## Protein content of primary human umbilical vein endothelial cells (HUVEC) after control siRNA transfection (1 to 206 of 1652)

Primary endothelial cells from human umbilical vein were grown in culture and transfected with a non-targeting control siRNA. Whole-cell proteins were digested and measured by label-free LC-MS/MS, and abundance was estimated from spectral counts. These cells serve as the reference for knockdowns of EROS and RAC1, two components of NADPH oxidase signalling.

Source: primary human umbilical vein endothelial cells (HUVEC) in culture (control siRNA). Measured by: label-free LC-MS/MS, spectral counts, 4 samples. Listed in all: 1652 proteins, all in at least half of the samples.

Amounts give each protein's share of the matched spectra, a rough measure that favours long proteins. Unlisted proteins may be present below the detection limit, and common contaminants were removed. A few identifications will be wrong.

| Rank | Gene | Name | Share (%) |
| --- | --- | --- | --- |
| 1 | VIM | Vimentin | 3 |
| 2 | ACTG1 | Actin, cytoplasmic 2 | 2.7 |
| 3 | MYH9 | Myosin-9 | 2.1 |
| 4 | AHNAK | Neuroblast differentiation-associated protein AHNAK | 1.6 |
| 5 | PLEC | Plectin | 0.9 |
| 6 | FLNB | Filamin-B | 0.86 |
| 7 | FLNA | Filamin-A | 0.78 |
| 8 | TLN1 | Talin-1 | 0.77 |
| 9 | AKAP12 | A-kinase anchor protein 12 | 0.77 |
| 10 | H4C1 | Histone H4 | 0.75 |
| 11 | YBX1 | Y-box-binding protein 1 | 0.67 |
| 12 | ACTN1 | Alpha-actinin-1 | 0.63 |
| 13 | DYNC1H1 | Cytoplasmic dynein 1 heavy chain 1 | 0.61 |
| 14 | ANXA2 | Annexin A2 | 0.61 |
| 15 | MARCKS | Myristoylated alanine-rich C-kinase substrate | 0.58 |
| 16 | HSPA8 | Heat shock cognate 71 kDa protein | 0.52 |
| 17 | SPTAN1 | Spectrin alpha chain, non-erythrocytic 1 | 0.52 |
| 18 | SPTBN1 | Spectrin beta chain, non-erythrocytic 1 | 0.52 |
| 19 | HSPA5 | Endoplasmic reticulum chaperone BiP | 0.51 |
| 20 | HSP90AB1 | Heat shock protein HSP 90-beta | 0.5 |
| 21 | HSP90B1 | Endoplasmin | 0.49 |
| 22 | CLTC | Clathrin heavy chain 1 | 0.48 |
| 23 | LMNA | Prelamin-A/C | 0.46 |
| 24 | P4HB | Protein disulfide-isomerase | 0.46 |
| 25 | ANPEP | Aminopeptidase N | 0.45 |
| 26 | MAP1B | Microtubule-associated protein 1B | 0.44 |
| 27 | AHNAK2 | Protein AHNAK2 | 0.43 |
| 28 | HNRNPA1 | Heterogeneous nuclear ribonucleoprotein A1 | 0.43 |
| 29 | ATP5F1B | ATP synthase F(1) complex subunit beta, mitochondrial | 0.42 |
| 30 | MSN | Moesin | 0.42 |
| 31 | TUBB | Tubulin beta chain | 0.4 |
| 32 | MYOF | Myoferlin | 0.4 |
| 33 | CKAP4 | Cytoskeleton-associated protein 4 | 0.38 |
| 34 | HSPD1 | 60 kDa heat shock protein, mitochondrial | 0.36 |
| 35 | IQGAP1 | Ras GTPase-activating-like protein IQGAP1 | 0.35 |
| 36 | GANAB | Neutral alpha-glucosidase AB | 0.33 |
| 37 | BASP1 | Brain acid soluble protein 1 | 0.32 |
| 38 | SERPINE1 | Plasminogen activator inhibitor 1 | 0.31 |
| 39 | MVP | Major vault protein | 0.3 |
| 40 | EEF1A1 | Elongation factor 1-alpha 1 | 0.3 |
| 41 | TUBA1B | Tubulin alpha-1B chain | 0.3 |
| 42 | HSPA9 | Stress-70 protein, mitochondrial | 0.3 |
| 43 | ACTN4 | Alpha-actinin-4 | 0.29 |
| 44 | GAPDH | Glyceraldehyde-3-phosphate dehydrogenase | 0.29 |
| 45 | PDIA3 | Protein disulfide-isomerase A3 | 0.29 |
| 46 | VCL | Vinculin | 0.29 |
| 47 | ATP5F1A | ATP synthase F(1) complex subunit alpha, mitochondrial | 0.29 |
| 48 | HYOU1 | Hypoxia up-regulated protein 1 | 0.28 |
| 49 | VCP | Transitional endoplasmic reticulum ATPase | 0.27 |
| 50 | MACF1 | Microtubule-actin cross-linking factor 1, isoforms 1/2/3/4/5 | 0.27 |
| 51 | ALDOA | Fructose-bisphosphate aldolase A | 0.27 |
| 52 | HNRNPL | Heterogeneous nuclear ribonucleoprotein L | 0.26 |
| 53 | PRKDC | DNA-dependent protein kinase catalytic subunit | 0.25 |
| 54 | CALR | Calreticulin | 0.25 |
| 55 | FLNC | Filamin-C | 0.25 |
| 56 | ENO1 | Alpha-enolase | 0.24 |
| 57 | NCL | Nucleolin | 0.24 |
| 58 | YWHAE | 14-3-3 protein epsilon | 0.24 |
| 59 | CALM1 | Calmodulin-1 | 0.24 |
| 60 | HADHA | Trifunctional enzyme subunit alpha, mitochondrial | 0.23 |
| 61 | PKM | Pyruvate kinase PKM | 0.23 |
| 62 | FN1 | Fibronectin | 0.23 |
| 63 | VAT1 | Synaptic vesicle membrane protein VAT-1 homolog | 0.23 |
| 64 | CCT2 | T-complex protein 1 subunit beta | 0.23 |
| 65 | VDAC1 | Non-selective voltage-gated ion channel VDAC1 | 0.23 |
| 66 | RPN1 | Dolichyl-diphosphooligosaccharide--protein glycosyltransferase subunit 1 | 0.22 |
| 67 | SERPINH1 | Serpin H1 | 0.22 |
| 68 | ANXA6 | Annexin A6 | 0.22 |
| 69 | YWHAB | 14-3-3 protein beta/alpha | 0.22 |
| 70 | EEF2 | Elongation factor 2 | 0.21 |
| 71 | TUBB6 | Tubulin beta-6 chain | 0.21 |
| 72 | NES | Nestin | 0.21 |
| 73 | PHB2 | Prohibitin-2 | 0.21 |
| 74 | ANXA5 | Annexin A5 | 0.21 |
| 75 | PLS3 | Plastin-3 | 0.21 |
| 76 | THBS1 | Thrombospondin-1 | 0.2 |
| 77 | ANXA1 | Annexin A1 | 0.2 |
| 78 | HNRNPM | Heterogeneous nuclear ribonucleoprotein M | 0.2 |
| 79 | MAP4 | Microtubule-associated protein 4 | 0.2 |
| 80 | NPM1 | Nucleophosmin | 0.2 |
| 81 | PDIA6 | Protein disulfide-isomerase A6 | 0.19 |
| 82 | UBA52 | Ubiquitin-ribosomal protein eL40 fusion protein | 0.19 |
| 83 | LDHA | L-lactate dehydrogenase A chain | 0.19 |
| 84 | ATP1A1 | Sodium/potassium-transporting ATPase subunit alpha-1 | 0.19 |
| 85 | CAVIN1 | Caveolae-associated protein 1 | 0.19 |
| 86 | LRPPRC | Leucine-rich PPR motif-containing protein, mitochondrial | 0.19 |
| 87 | RRBP1 | Ribosome-binding protein 1 | 0.19 |
| 88 | SND1 | Staphylococcal nuclease domain-containing protein 1 | 0.18 |
| 89 | CTNNA1 | Catenin alpha-1 | 0.18 |
| 90 | YWHAZ | 14-3-3 protein zeta/delta | 0.18 |
| 91 | ACLY | ATP-citrate synthase | 0.18 |
| 92 | XRCC5 | X-ray repair cross-complementing protein 5 | 0.18 |
| 93 | PDIA4 | Protein disulfide-isomerase A4 | 0.18 |
| 94 | UBA1 | Ubiquitin-like modifier-activating enzyme 1 | 0.17 |
| 95 | ITGA2 | Integrin alpha-2 | 0.17 |
| 96 | EIF4A1 | Eukaryotic initiation factor 4A-I | 0.17 |
| 97 | DHX9 | ATP-dependent RNA helicase A | 0.16 |
| 98 | CALU | Calumenin | 0.16 |
| 99 | ATP2A2 | Sarcoplasmic/endoplasmic reticulum calcium ATPase 2 | 0.16 |
| 100 | PGK1 | Phosphoglycerate kinase 1 | 0.16 |
| 101 | TAGLN2 | Transgelin-2 | 0.16 |
| 102 | CAPZA1 | F-actin-capping protein subunit alpha-1 | 0.16 |
| 103 | PLOD2 | Procollagen-lysine,2-oxoglutarate 5-dioxygenase 2 | 0.16 |
| 104 | RPN2 | Dolichyl-diphosphooligosaccharide--protein glycosyltransferase subunit 2 | 0.16 |
| 105 | LDHB | L-lactate dehydrogenase B chain | 0.16 |
| 106 | MDH2 | Malate dehydrogenase, mitochondrial | 0.15 |
| 107 | HK1 | Hexokinase-1 | 0.15 |
| 108 | XRCC6 | X-ray repair cross-complementing protein 6 | 0.15 |
| 109 | CSRP1 | Cysteine and glycine-rich protein 1 | 0.15 |
| 110 | RPS3 | Small ribosomal subunit protein uS3 | 0.15 |
| 111 | CANX | Calnexin | 0.15 |
| 112 | PRKCSH | Glucosidase 2 subunit beta | 0.15 |
| 113 | RPLP0 | Large ribosomal subunit protein uL10 | 0.15 |
| 114 | MYO1C | Unconventional myosin-Ic | 0.15 |
| 115 | ESYT1 | Extended synaptotagmin-1 | 0.15 |
| 116 | CCT8 | T-complex protein 1 subunit theta | 0.15 |
| 117 | PRDX1 | Peroxiredoxin-1 | 0.15 |
| 118 | TMSB4X | Thymosin beta-4 | 0.14 |
| 119 | TXNDC5 | Thioredoxin domain-containing protein 5 | 0.14 |
| 120 | PNP | Purine nucleoside phosphorylase | 0.14 |
| 121 | TPM4 | Tropomyosin alpha-4 chain | 0.14 |
| 122 | GDI2 | Rab GDP dissociation inhibitor beta | 0.14 |
| 123 | TGM2 | Protein-glutamine gamma-glutamyltransferase 2 | 0.14 |
| 124 | HNRNPC | Heterogeneous nuclear ribonucleoproteins C1/C2 | 0.14 |
| 125 | PFN1 | Profilin-1 | 0.14 |
| 126 | RPL3 | Large ribosomal subunit protein uL3 | 0.14 |
| 127 | KTN1 | Kinectin | 0.14 |
| 128 | HSPA4 | Heat shock 70 kDa protein 4 | 0.14 |
| 129 | ZYX | Zyxin | 0.14 |
| 130 | FASN | Fatty acid synthase | 0.14 |
| 131 | ILF3 | Interleukin enhancer-binding factor 3 | 0.14 |
| 132 | HSPA1A | Heat shock 70 kDa protein 1A | 0.13 |
| 133 | RTN4 | Reticulon-4 | 0.13 |
| 134 | PFKP | ATP-dependent 6-phosphofructokinase, platelet type | 0.13 |
| 135 | MYL6 | Myosin light polypeptide 6 | 0.13 |
| 136 | DBN1 | Drebrin | 0.13 |
| 137 | TCP1 | T-complex protein 1 subunit alpha | 0.13 |
| 138 | HSP90AA1 | Heat shock protein HSP 90-alpha | 0.13 |
| 139 | CALD1 | Caldesmon | 0.13 |
| 140 | RCN1 | Reticulocalbin-1 | 0.13 |
| 141 | TRIM28 | Transcription intermediary factor 1-beta | 0.13 |
| 142 | KRT7 | Keratin, type II cytoskeletal 7 | 0.13 |
| 143 | PPIA | Peptidyl-prolyl cis-trans isomerase A | 0.13 |
| 144 | DPYSL2 | Dihydropyrimidinase-related protein 2 | 0.13 |
| 145 | UBAP2L | Ubiquitin-associated protein 2-like | 0.12 |
| 146 | S100A6 | Protein S100-A6 | 0.12 |
| 147 | TUFM | Elongation factor Tu, mitochondrial | 0.12 |
| 148 | NAMPT | Nicotinamide phosphoribosyltransferase | 0.12 |
| 149 | HNRNPA3 | Heterogeneous nuclear ribonucleoprotein A3 | 0.12 |
| 150 | RPSA | Small ribosomal subunit protein uS2 | 0.12 |
| 151 | RPL6 | Large ribosomal subunit protein eL6 | 0.12 |
| 152 | ITGB1 | Integrin beta-1 | 0.12 |
| 153 | YWHAQ | 14-3-3 protein theta | 0.12 |
| 154 | FERMT3 | Fermitin family homolog 3 | 0.12 |
| 155 | CAP1 | Adenylyl cyclase-associated protein 1 | 0.12 |
| 156 | EEF1G | Elongation factor 1-gamma | 0.12 |
| 157 | H2BC5 | Histone H2B type 1-D | 0.12 |
| 158 | GLUD1 | Glutamate dehydrogenase 1, mitochondrial | 0.12 |
| 159 | DDX3X | ATP-dependent RNA helicase DDX3X | 0.12 |
| 160 | GSTP1 | Glutathione S-transferase P | 0.12 |
| 161 | PLOD1 | Procollagen-lysine,2-oxoglutarate 5-dioxygenase 1 | 0.12 |
| 162 | AP2B1 | AP-2 complex subunit beta | 0.12 |
| 163 | HDLBP | Vigilin | 0.12 |
| 164 | CAPNS1 | Calpain small subunit 1 | 0.12 |
| 165 | CCT3 | T-complex protein 1 subunit gamma | 0.12 |
| 166 | HNRNPK | Heterogeneous nuclear ribonucleoprotein K | 0.12 |
| 167 | PLIN3 | Perilipin-3 | 0.11 |
| 168 | KPNB1 | Importin subunit beta-1 | 0.11 |
| 169 | RAB7A | Ras-related protein Rab-7a | 0.11 |
| 170 | PPIB | Peptidyl-prolyl cis-trans isomerase B | 0.11 |
| 171 | RPS4X | Small ribosomal subunit protein eS4, X isoform | 0.11 |
| 172 | ATP5PB | ATP synthase peripheral stalk subunit b, mitochondrial | 0.11 |
| 173 | WDR1 | WD repeat-containing protein 1 | 0.11 |
| 174 | PRDX6 | Peroxiredoxin-6 | 0.11 |
| 175 | HNRNPA2B1 | Heterogeneous nuclear ribonucleoproteins A2/B1 | 0.11 |
| 176 | IFI16 | Gamma-interferon-inducible protein 16 | 0.11 |
| 177 | EEA1 | Early endosome antigen 1 | 0.11 |
| 178 | CYB5R3 | NADH-cytochrome b5 reductase 3 | 0.11 |
| 179 | MCAM | Cell surface glycoprotein MUC18 | 0.11 |
| 180 | ACO2 | Aconitate hydratase, mitochondrial | 0.11 |
| 181 | HM13 | Signal peptide peptidase | 0.11 |
| 182 | ARF4 | ADP-ribosylation factor 4 | 0.11 |
| 183 | CCT7 | T-complex protein 1 subunit eta | 0.11 |
| 184 | LGALS1 | Galectin-1 | 0.11 |
| 185 | ATL3 | Atlastin-3 | 0.11 |
| 186 | NME1 | Nucleoside diphosphate kinase A | 0.11 |
| 187 | GPI | Glucose-6-phosphate isomerase | 0.11 |
| 188 | GNAI2 | Guanine nucleotide-binding protein G(i) subunit alpha-2 | 0.11 |
| 189 | ETFA | Electron transfer flavoprotein subunit alpha, mitochondrial | 0.11 |
| 190 | RPS9 | Small ribosomal subunit protein uS4 | 0.11 |
| 191 | RPL7 | Large ribosomal subunit protein uL30 | 0.1 |
| 192 | SFPQ | Splicing factor, proline- and glutamine-rich | 0.1 |
| 193 | EIF4G1 | Eukaryotic translation initiation factor 4 gamma 1 | 0.1 |
| 194 | H2AC1 | Histone H2A type 1-A | 0.1 |
| 195 | ITGA5 | Integrin alpha-5 | 0.1 |
| 196 | HSPB1 | Heat shock protein beta-1 | 0.1 |
| 197 | DPYSL3 | Dihydropyrimidinase-related protein 3 | 0.1 |
| 198 | ACTA2 | Actin, aortic smooth muscle | 0.1 |
| 199 | ACTR2 | Actin-related protein 2 | 0.1 |
| 200 | SLC25A6 | ADP/ATP translocase 3 | 0.1 |
| 201 | GSN | Gelsolin | 0.1 |
| 202 | PECAM1 | Platelet endothelial cell adhesion molecule | 0.1 |
| 203 | VWF | von Willebrand factor | 0.1 |
| 204 | PSMC3 | 26S proteasome regulatory subunit 6A | 0.1 |
| 205 | VDAC2 | Non-selective voltage-gated ion channel VDAC2 | 0.1 |
| 206 | ILF2 | Interleukin enhancer-binding factor 2 | 0.1 |

Cytoskeletal and scaffold proteins dominate the top of the list: vimentin, cytoplasmic actin, non-muscle myosin-9, AHNAK, plectin, filamins and talin. ER chaperones such as BiP, endoplasmin and protein disulfide-isomerase are also prominent, along with the endothelial surface peptidase aminopeptidase N (CD13) and plasminogen activator inhibitor 1, which cultured endothelial cells secrete.